PALS1 Protein PALS1, Bos taurus

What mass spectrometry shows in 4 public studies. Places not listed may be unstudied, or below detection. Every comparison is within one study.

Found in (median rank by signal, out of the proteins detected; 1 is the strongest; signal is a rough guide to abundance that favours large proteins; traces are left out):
- kidney  #2000 of 5200 (1 study)
- arcuate nucleus  #2200 of 4300 (1 study)

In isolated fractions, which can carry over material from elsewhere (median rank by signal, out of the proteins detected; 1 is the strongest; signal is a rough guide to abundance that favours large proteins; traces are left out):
- milk, extracellular vesicles  #110 of 500 (1 study)
- seminal plasma, extracellular vesicles  #470 of 1800 (1 study)